Chaetomium thermophilum CTHT_0029840 (Eukaryotic translation initiation factor 5B)

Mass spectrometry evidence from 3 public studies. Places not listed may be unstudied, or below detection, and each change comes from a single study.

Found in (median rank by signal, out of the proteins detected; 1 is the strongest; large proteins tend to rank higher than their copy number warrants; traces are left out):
mycelium — #420 of 3700 (1 study)
cultured cells — #580 of 5000 (1 study)

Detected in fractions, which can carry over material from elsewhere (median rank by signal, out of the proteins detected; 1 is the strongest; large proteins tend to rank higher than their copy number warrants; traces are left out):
cultured cells, high-molecular-weight SEC fractions — #520 of 3000 (1 study)